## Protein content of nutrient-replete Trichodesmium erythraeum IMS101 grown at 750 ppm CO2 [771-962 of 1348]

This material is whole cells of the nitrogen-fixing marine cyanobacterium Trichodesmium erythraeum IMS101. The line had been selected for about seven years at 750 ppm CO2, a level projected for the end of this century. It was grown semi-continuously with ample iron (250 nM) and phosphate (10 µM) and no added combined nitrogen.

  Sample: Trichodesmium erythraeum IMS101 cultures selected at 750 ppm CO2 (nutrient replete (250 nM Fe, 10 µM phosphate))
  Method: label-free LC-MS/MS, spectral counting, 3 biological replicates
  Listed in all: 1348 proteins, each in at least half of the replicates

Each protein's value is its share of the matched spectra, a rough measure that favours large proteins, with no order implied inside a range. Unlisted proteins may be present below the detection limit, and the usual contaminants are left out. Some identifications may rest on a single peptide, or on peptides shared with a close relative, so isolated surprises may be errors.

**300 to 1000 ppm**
id	protein
gi|113474763	acetyl-CoA carboxylase carboxyltransferase subunit alpha
gi|113474840	sulfate transporter
gi|113475160	proX gene product
gi|113475162	rplI gene product
gi|113475923	hypothetical protein
gi|113476404	extracellular solute-binding protein
gi|113476466	hypothetical protein
gi|113476522	FkbM family methyltransferase
gi|113476715	UDP-N-acetylglucosamine 1-carboxyvinyltransferase
gi|113477233	nitrogenase-associated protein
gi|113477384	periplasmic binding protein
gi|113477430	carboxypeptidase
gi|113477508	naphthoate synthase

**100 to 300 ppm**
id	protein_name
gi|113473946	DNA polymerase III subunit beta
gi|113473985	putative sulfite oxidase subunit YedY
gi|113473989	hypothetical protein
gi|113474002	metallophosphoesterase
gi|113474005	aspartate kinase
gi|113474014	Na-Ca exchanger/integrin-beta4
gi|113474017	vitamin K epoxide reductase
gi|113474070	photosystem II oxygen evolving complex protein PsbP
gi|113474084	cytochrome P450
gi|113474107	hypothetical protein
gi|113474142	hypothetical protein
gi|113474190	ABC transporter-like protein
gi|113474191	TenA family transcription regulator
gi|113474226	hypothetical protein
gi|113474230	CO2 hydration protein
gi|113474292	peptidase M50
gi|113474294	glyoxalase/bleomycin resistance protein/dioxygenase
gi|113474326	glucosamine--fructose-6-phosphate aminotransferase
gi|113474346	peptidase S16, lon-like
gi|113474381	flavin-containing monooxygenase FMO
gi|113474384	transaldolase
gi|113474408	DNA polymerase I
gi|113474440	clpX gene product
gi|113474454	hypothetical protein
gi|113474483	hypothetical protein
gi|113474485	glycosyltransferase-like protein
gi|113474527	BolA-like protein
gi|113474530	stress responsive alpha-beta barrel
gi|113474618	cob(I)yrinic acid a,c-diamide adenosyltransferase
gi|113474637	def gene product
gi|113474654	ABC transporter-like protein
gi|113474656	hypothetical protein
gi|113474686	hypothetical protein
gi|113474750	thioredoxin domain-containing protein
gi|113474752	hemA gene product
gi|113474771	HEAT repeat-containing PBS lyase
gi|113474773	HEAT repeat-containing PBS lyase
gi|113474793	NmrA-like protein
gi|113474800	phosphoglyceromutase
gi|113474806	homoserine kinase
gi|113474807	5-oxoprolinase
gi|113474821	cyclic nucleotide-binding protein
gi|113474921	hypothetical protein
gi|113474943	peptidase M23B
gi|113474964	PilT protein-like protein
gi|113474994	phhB gene product
gi|113475059	fumC gene product
gi|113475085	type 11 methyltransferase
gi|113475102	tynA gene product
gi|113475152	hemolysin-type calcium-binding protein
gi|113475209	hypothetical protein
gi|113475224	hypothetical protein
gi|113475230	glucose-1-phosphate thymidylyltransferase
gi|113475312	3'-5' exonuclease
gi|113475319	sodium/hydrogen exchanger
gi|113475326	N-acetyltransferase GCN5
gi|113475327	Tic22-like
gi|113475332	L-threonine aldolase
gi|113475419	twitching motility protein
gi|113475438	imidazole glycerol phosphate synthase subunit HisF
gi|113475441	fmt gene product
gi|113475443	SMP-30/gluconolaconase/LRE-like region
gi|113475444	Na-Ca exchanger/integrin-beta4
gi|113475474	hypothetical protein
gi|113475493	hypothetical protein
gi|113475509	peptidase C14, caspase catalytic subunit p20
gi|113475530	
gi|113475553	4Fe-4S ferredoxin
gi|113475568	DNA topoisomerase IV subunit A
gi|113475569	response regulator receiver protein
gi|113475574	peptidase M48, Ste24p
gi|113475580	gamma-glutamyl kinase
gi|113475636	8-amino-7-oxononanoate synthase
gi|113475662	ABC transporter-like protein
gi|113475710	hypothetical protein
gi|113475736	deoxyuridine 5'-triphosphate nucleotidohydrolase
gi|113475816	FAD-binding monooxygenase
gi|113475825	abortive infection protein
gi|113475829	aroE gene product
gi|113475917	hypothetical protein
gi|113475949	RNA methyltransferase
gi|113475952	hypothetical protein
gi|113476017	hypothetical protein
gi|113476040	ABC transporter-like protein
gi|113476045	putative endoribonuclease L-PSP
gi|113476051	type III restriction enzyme, res subunit
gi|113476087	thiamine biosynthesis protein ThiC
gi|113476093	peptidase C14, caspase catalytic subunit p20
gi|113476273	acireductone dioxygenase
gi|113476285	acetyl-CoA carboxylase subunit beta
gi|113476304	redoxin
gi|113476305	cyclophilin type peptidyl-prolyl cis-trans isomerase
gi|113476336	bifunctional phosphoribosyl-AMP cyclohydrolase/phosphoribosyl-ATP pyrophosphatase
gi|113476346	succinyl-CoA synthetase subunit alpha
gi|113476350	hypothetical protein
gi|113476387	bifunctional pantoate ligase/cytidylate kinase
gi|113476415	serine/threonine protein kinase
gi|113476418	hypothetical protein
gi|113476426	zinc-binding alcohol dehydrogenase
gi|113476457	pyrG gene product
gi|113476519	hypothetical protein
gi|113476538	amino acid adenylation domain-containing protein
gi|113476540	D-alanine--D-alanine ligase
gi|113476584	serine O-acetyltransferase
gi|113476595	cupin 4
gi|113476599	hypothetical protein
gi|113476602	hypothetical protein
gi|113476604	1-deoxy-D-xylulose-5-phosphate synthase
gi|113476645	capsular polysaccharide biosynthesis protein-like protein
gi|113476649	hypothetical protein
gi|113476651	hypothetical protein
gi|113476667	hypothetical protein
gi|113476718	AMP-dependent synthetase and ligase
gi|113476737	hypothetical protein
gi|113476738	WD-40 repeat-containing protein
gi|113476764	hypothetical protein
gi|113476772	methyl-accepting chemotaxis sensory transducer
gi|113476774	response regulator receiver protein
gi|113476798	glyceraldehyde-3-phosphate dehydrogenase
gi|113476807	50S ribosomal protein L25
gi|113476811	hypothetical protein
gi|113476819	recombination and DNA strand exchange inhibitor protein
gi|113476834	fabZ gene product
gi|113476869	extracellular solute-binding protein
gi|113476887	beta-Ig-H3/fasciclin
gi|113476896	septum site-determining protein MinD
gi|113476899	atpC gene product
gi|113476902	hypothetical protein
gi|113476910	N-acetyltransferase GCN5
gi|113476933	hypothetical protein
gi|113476939	glycosyl transferase family protein
gi|113476942	thioredoxin
gi|113476983	surE gene product
gi|113476996	response regulator receiver protein
gi|113477004	rubredoxin-type Fe(Cys)4 protein
gi|113477058	nitroreductase
gi|113477060	exodeoxyribonuclease III
gi|113477147	basic membrane lipoprotein
gi|113477170	amidophosphoribosyltransferase
gi|113477199	1-(5-phosphoribosyl)-5-[(5-phosphoribosylamino)methylideneamino] imidazole-4-carboxamide isomerase
gi|113477201	MiaB-like tRNA modifying protein YliG
gi|113477210	precorrin-8X methylmutase
gi|113477261	circadian clock protein KaiB
gi|113477284	hypothetical protein
gi|113477287	hypothetical protein
gi|113477299	hypothetical protein
gi|113477302	protein tyrosine phosphatase
gi|113477304	ethanolamine utilization protein EutN/carboxysome structural protein Ccml
gi|113477307	NAD(P)H-quinone oxidoreductase subunit F
gi|113477321	hypothetical protein
gi|113477357	hypothetical protein
gi|113477370	short-chain dehydrogenase/reductase SDR
gi|113477431	hypothetical protein
gi|113477440	RNA-binding region RNP-1
gi|113477526	putative phycoerythrin-associated linker protein
gi|113477530	glycine betaine ABC transporter substrate-binding protein
gi|113477564	iron-sulfur cluster assembly accessory protein
gi|113477579	hypothetical protein
gi|113477594	hypothetical protein
gi|113477677	2,3-dimethylmalate lyase
gi|113477694	pentapeptide repeat-containing protein
gi|113477733	microcompartments protein
gi|113477757	hypothetical protein
gi|113477793	peptidase S8/S53 subtilisin kexin sedolisin
gi|113477832	hypothetical protein
gi|113477856	hypothetical protein
gi|113477861	bifunctional 3,4-dihydroxy-2-butanone 4-phosphate synthase/GTP cyclohydrolase II/unknown domain fusion protein
gi|113477876	ammonium transporter
gi|113477889	two component LuxR family transcriptional regulator
gi|113477911	extracellular solute-binding protein
gi|113477931	2Fe-2S ferredoxin
gi|113477979	PAP fibrillin
gi|113478069	tryptophanyl-tRNA synthetase
gi|113478123	hypothetical protein
gi|113478181	lpxD gene product
gi|113478233	CHAD domain-containing protein
gi|113478285	hypothetical protein
gi|113478345	ethyl tert-butyl ether degradation EthD
gi|113478383	heat shock protein DnaJ-like